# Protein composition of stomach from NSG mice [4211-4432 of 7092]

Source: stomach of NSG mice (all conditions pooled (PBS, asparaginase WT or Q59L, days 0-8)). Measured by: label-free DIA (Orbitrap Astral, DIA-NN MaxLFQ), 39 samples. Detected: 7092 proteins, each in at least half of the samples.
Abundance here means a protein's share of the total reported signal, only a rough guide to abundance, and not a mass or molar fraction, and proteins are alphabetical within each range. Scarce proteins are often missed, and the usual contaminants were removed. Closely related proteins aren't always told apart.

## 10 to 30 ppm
  Abcc1 (Multidrug resistance-associated protein 1)
  Adgre5 (Adhesion G protein-coupled receptor E5)
  Adgrl2 (Adhesion G protein-coupled receptor L2)
  Adnp (Activity-dependent neuroprotector homeobox protein)
  Adpgk (ADP-dependent glucokinase)
  Afm (Afamin)
  Akap7 (A-kinase anchor protein 7 isoform gamma)
  Amdhd2 (N-acetylglucosamine-6-phosphate deacetylase)
  Ankhd1 (Ankyrin repeat and KH domain containing 1)
  Ap4m1 (AP-4 complex subunit mu-1)
  Aqp4 (Aquaporin-4)
  Arhgap12 (Rho GTPase-activating protein 12)
  Asap2 (Arf-GAP with SH3 domain, ANK repeat and PH domain-containing protein 2)
  Atp9b (Probable phospholipid-transporting ATPase IIB)
  Atxn3 (Ataxin-3)
  Avl9 (Late secretory pathway protein AVL9 homolog)
  B4galnt3 (Beta-1,4-N-acetylgalactosaminyltransferase 3)
  Bcas3 (BCAS3 microtubule associated cell migration factor)
  Bdh2 (Dehydrogenase/reductase SDR family member 6)
  Bst2 (Bone marrow stromal antigen 2)
  C7 (Complement component C7)
  C8a (Complement component C8 alpha chain)
  Cadps (Calcium-dependent secretion activator 1)
  Card19 (Caspase recruitment domain-containing protein 19)
  Casp1 (Caspase-1)
  Ccdc25 (Coiled-coil domain-containing protein 25)
  Ccny (Cyclin-Y)
  Cdh5 (Cadherin-5)
  Cela1 (Chymotrypsin-like elastase family member 1)
  Ces1 (Liver carboxylesterase 1)
  Cfap20 (Cilia- and flagella-associated protein 20)
  Ciao2a (Cytosolic iron-sulfur assembly component 2A)
  Cnpy3 (Protein canopy homolog 3)
  Cog8 (Conserved oligomeric Golgi complex subunit 8)
  Col4a5
  Cpsf2 (Cleavage and polyadenylation specificity factor subunit 2)
  Ctdnep1 (CTD nuclear envelope phosphatase 1)
  Ctdsp1 (Carboxy-terminal domain RNA polymerase II polypeptide A small phosphatase 1)
  Ctrb1 (Chymotrypsinogen B)
  Cwf19l1 (CWF19-like protein 1)
  Cyp2j6 (Cytochrome P450 2J6)
  Cyp4v2 (Cytochrome P450 4V2)
  Daam2 (Disheveled-associated activator of morphogenesis 2)
  Dab2ip (Disabled homolog 2-interacting protein)
  Dapk2 (Death-associated protein kinase 2)
  Dclk1 (Serine/threonine-protein kinase DCLK1)
  Ddx27 (Probable ATP-dependent RNA helicase DDX27)
  Dennd2b (DENN domain-containing protein 2B)
  Dhx30 (ATP-dependent RNA helicase DHX30)
  Dhx38 (Pre-mRNA-splicing factor ATP-dependent RNA helicase PRP16)
  Dnaaf5 (Dynein axonemal assembly factor 5)
  Dnajb6 (DnaJ homolog subfamily B member 6)
  Drap1 (Dr1-associated corepressor)
  Duox2 (NAD(P)H oxidase (H2O2-forming))
  Ears2 (Nondiscriminating glutamyl-tRNA synthetase EARS2, mitochondrial)
  Egln1 (Egl nine homolog 1)
  Eif2b1 (Translation initiation factor eIF2B subunit alpha)
  Exosc2 (Exosome complex component RRP4)
  Fam241a (Uncharacterized protein FAM241A)
  Fam98a (Protein FAM98A)
  Fam98c (Family with sequence similarity 98, member C)
  Fgf1 (Fibroblast growth factor 1)
  Fhod1 (FH1/FH2 domain-containing protein 1)
  Fibp (Acidic fibroblast growth factor intracellular-binding protein)
  Fkbp10 (Peptidyl-prolyl cis-trans isomerase FKBP10)
  Fmnl3 (Formin-like protein 3)
  Folh1 (Glutamate carboxypeptidase 2)
  Fpgt (Fucose-1-phosphate guanylyltransferase)
  Frk (Tyrosine-protein kinase FRK)
  Gab1 (GRB2-associated-binding protein 1)
  Garre1 (Granule associated Rac and RHOG effector 1)
  Gas7 (Growth arrest-specific protein 7)
  Gemin5 (Gem-associated protein 5)
  Gmpr2 (GMP reductase 2)
  Gng11 (Guanine nucleotide-binding protein G(I)/G(S)/G(O) subunit gamma-11)
  Gtf3c1 (General transcription factor 3C polypeptide 1)
  Gtpbp8 (GTP-binding protein 8)
  Hcls1 (Hematopoietic lineage cell-specific protein)
  Heatr3 (HEAT repeat-containing protein 3)
  Hook2 (Protein Hook homolog 2)
  Il1r1 (Interleukin-1 receptor type 1)
  Itch (E3 ubiquitin-protein ligase Itchy)
  Jmjd8 (JmjC domain-containing protein 8)
  Klc3 (Kinesin light chain 3)
  Klk10 (Kallikrein j)
  Las1l (Ribosomal biogenesis protein LAS1L)
  Letmd1 (LETM1 domain-containing protein 1)
  Limk2 (LIM domain kinase 2)
  Lrrc8c (Volume-regulated anion channel subunit LRRC8C)
  Lrrfip2 (Leucine-rich repeat flightless-interacting protein 2)
  Lsm14b (Protein LSM14 homolog B)
  Lsm6 (U6 snRNA-associated Sm-like protein LSm6)
  Ltbp1 (Latent-transforming growth factor beta-binding protein 1)
  Lyrm4 (LYR motif-containing protein 4)
  Map6 (Microtubule-associated protein 6)
  Map7 (Ensconsin)
  Marchf5 (E3 ubiquitin-protein ligase MARCHF5)
  Mast4 (Microtubule-associated serine/threonine-protein kinase 4)
  Mcrip2 (MAPK regulated corepressor interacting protein 2)
  Mecom (Histone-lysine N-methyltransferase MECOM)
  Men1 (Menin)
  Misp (Mitotic interactor and substrate of PLK1)
  Mki67 (Proliferation marker protein Ki-67)
  Mlf2 (Myeloid leukemia factor 2)
  Mrpl41 (Large ribosomal subunit protein mL41)
  Mtmr2 (Phosphatidylinositol-3,5-bisphosphate 3-phosphatase MTMR2)
  Mtmr6 (Phosphatidylinositol-3,5-bisphosphate 3-phosphatase MTMR6)
  Mttp (Microsomal triglyceride transfer protein large subunit)
  Mycbp2 (E3 ubiquitin-protein ligase MYCBP2)
  Myo9b (Unconventional myosin-IXb)
  Myzap (Myocardial zonula adherens protein)
  Naaladl2 (N-acetylated alpha-linked acidic dipeptidase-like 2)
  Nadsyn1 (Glutamine-dependent NAD(+) synthetase)
  Nectin1 (Nectin-1)
  Ngly1 (Peptide-N(4)-(N-acetyl-beta-glucosaminyl)asparagine amidase)
  Nos1 (Nitric oxide synthase 1)
  Nqo2 (Ribosyldihydronicotinamide dehydrogenase [quinone])
  Nrbp1 (Nuclear receptor-binding protein)
  Nudt12 (NAD-capped RNA hydrolase NUDT12)
  Nup188 (Nucleoporin NUP188)
  Oard1 (ADP-ribose glycohydrolase OARD1)
  Ocrl (Inositol polyphosphate 5-phosphatase OCRL)
  Oga (Protein O-GlcNAcase)
  Ogfr (Opioid growth factor receptor)
  Opa3 (Optic atrophy 3 protein homolog)
  P3h1 (Prolyl 3-hydroxylase 1)
  P4ha1 (Prolyl 4-hydroxylase subunit alpha-1)
  Pacs1 (Phosphofurin acidic cluster sorting protein 1)
  Paf1 (RNA polymerase II-associated factor 1 homolog)
  Pals2 (Protein PALS2)
  Pcm1 (Pericentriolar material 1 protein)
  Pde1b (Dual specificity calcium/calmodulin-dependent 3',5'-cyclic nucleotide phosphodiesterase 1B)
  Pde4d (3',5'-cyclic-AMP phosphodiesterase 4D)
  Pdgfra (Platelet-derived growth factor receptor alpha)
  Pik3c2a (Phosphatidylinositol 4-phosphate 3-kinase C2 domain-containing subunit alpha)
  Pip4k2b (Phosphatidylinositol 5-phosphate 4-kinase type-2 beta)
  Pla2g4b (Cytosolic phospholipase A2 beta)
  Plpp6 (Polyisoprenoid diphosphate/phosphate phosphohydrolase PLPP6)
  Pnliprp1 (Inactive pancreatic lipase-related protein 1)
  Podn (Podocan)
  Poldip3 (Polymerase delta-interacting protein 3)
  Pomp (Proteasome maturation protein)
  Ppm1h (Protein phosphatase 1H)
  Ppm1l (Protein phosphatase 1L)
  Ppp2r1b (Serine/threonine-protein phosphatase 2A 65 kDa regulatory subunit A beta isoform)
  Ppp3cb (Serine/threonine-protein phosphatase 2B catalytic subunit beta isoform)
  Ppp4r1 (Serine/threonine-protein phosphatase 4 regulatory subunit 1)
  Psmb9 (Proteasome subunit beta type-9)
  Psmd10 (26S proteasome non-ATPase regulatory subunit 10)
  Psmg4 (Proteasome assembly chaperone 4)
  Ptbp2 (Polypyrimidine tract-binding protein 2)
  Ptdss1 (Phosphatidylserine synthase 1)
  Ptk2b (Protein-tyrosine kinase 2-beta)
  Pwp1 (Periodic tryptophan protein 1 homolog)
  Q5EBG8 (Uncharacterized protein C1orf50 homolog)
  Qtrt2 (Queuine tRNA-ribosyltransferase accessory subunit 2)
  R3hdm1 (R3H domain containing 1)
  Rab11fip5 (Rab11 family-interacting protein 5)
  Rab38 (Ras-related protein Rab-38)
  Ralgapa2 (Ral GTPase-activating protein subunit alpha-2)
  Rapgef2 (Rap guanine nucleotide exchange factor 2)
  Rbm6 (RNA binding motif protein 6)
  Rbm7 (RNA-binding protein 7)
  Rcn2 (Reticulocalbin-2)
  Reck (Reversion-inducing cysteine-rich protein with Kazal motifs)
  Rgl2 (Ral guanine nucleotide dissociation stimulator-like 2)
  Rnasel (2-5A-dependent ribonuclease)
  Rnf114 (E3 ubiquitin-protein ligase RNF114)
  Rnf2 (E3 ubiquitin-protein ligase RING2)
  S100a4 (Protein S100-A4)
  Scfd2 (Sec1 family domain-containing protein 2)
  Serpina3n (Serine protease inhibitor A3N)
  Sf3b5 (Splicing factor 3B subunit 5)
  Sh3pxd2b (SH3 and PX domain-containing protein 2B)
  Shank2 (SH3 and multiple ankyrin repeat domains protein 2)
  Shroom2 (Protein Shroom2)
  Sipa1 (Signal-induced proliferation-associated protein 1)
  Slc12a9 (Solute carrier family 12 member 9)
  Slc25a15 (Mitochondrial ornithine transporter 1)
  Slc25a23 (Mitochondrial adenyl nucleotide antiporter SLC25A23)
  Smcr8 (Guanine nucleotide exchange protein SMCR8)
  Snx17 (Sorting nexin-17)
  Specc1 (Cytospin-B)
  Sphk2 (Sphingosine kinase 2)
  Spon1 (Spondin-1)
  Srrm1 (Serine/arginine repetitive matrix protein 1)
  Stard7 (StAR-related lipid transfer protein 7, mitochondrial)
  Strbp (Spermatid perinuclear RNA-binding protein)
  Stx17 (Syntaxin-17)
  Syk (Tyrosine-protein kinase SYK)
  Tagln3 (Transgelin-3)
  Tc2n (Tandem C2 domains nuclear protein)
  Tfb1m (Dimethyladenosine transferase 1, mitochondrial)
  Tgfbr3 (Transforming growth factor beta receptor type 3)
  Thoc7 (THO complex subunit 7 homolog)
  Tigar (Fructose-2,6-bisphosphatase TIGAR)
  Tmem126b (Complex I assembly factor TMEM126B, mitochondrial)
  Tmem161b (Transmembrane protein 161B)
  Tmem38b (Trimeric intracellular cation channel type B)
  Tmem63b (Mechanosensitive cation channel TMEM63B)
  Toe1 (Target of EGR1 protein 1)
  Top2a (DNA topoisomerase 2-alpha)
  Tpcn1 (Two pore calcium channel protein 1)
  Trir (Telomerase RNA component interacting RNase)
  Tsc22d3 (TSC22 domain family protein 3)
  Tspan14 (Tetraspanin-14)
  Ttc1 (Tetratricopeptide repeat protein 1)
  Txnl4a (Thioredoxin-like protein 4A)
  Ubac1 (Ubiquitin-associated domain-containing protein 1)
  Ubap2 (Ubiquitin-associated protein 2)
  Ube2r2 (Ubiquitin-conjugating enzyme E2 R2)
  Ublcp1 (Ubiquitin-like domain-containing CTD phosphatase 1)
  Usp19 (Ubiquitin carboxyl-terminal hydrolase 19)
  Vmp1 (Vacuole membrane protein 1)
  Vps11 (Vacuolar protein sorting-associated protein 11 homolog)
  Vps16 (Vacuolar protein sorting-associated protein 16 homolog)
  Wdr4 (tRNA (guanine-N(7)-)-methyltransferase non-catalytic subunit WDR4)
  Yif1a (Protein YIF1A)
  Zc3h11a (Zinc finger CCCH domain-containing protein 11A)
  Zc3h7b (Zinc finger CCCH type containing 7B)
  Znf326 (DBIRD complex subunit ZNF326)
  Zw10 (Centromere/kinetochore protein zw10 homolog)